# PA5020 – Probable acyl-CoA dehydrogenase in Pseudomonas aeruginosa

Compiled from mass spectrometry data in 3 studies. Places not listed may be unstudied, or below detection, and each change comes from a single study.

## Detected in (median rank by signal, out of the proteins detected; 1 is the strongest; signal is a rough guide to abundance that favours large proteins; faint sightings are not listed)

cultured cells (Pseudomonas aeruginosa with Pseudomonas phage phiKZ): no. 1700 of 3300 (1 study)
cultured cells: no. 2200 of 3700 (2 studies, 1600 to 2700)
cultured cells (Pseudomonas aeruginosa with Pseudomonas phage WCHPA-P1): no. 2200 of 3400 (1 study)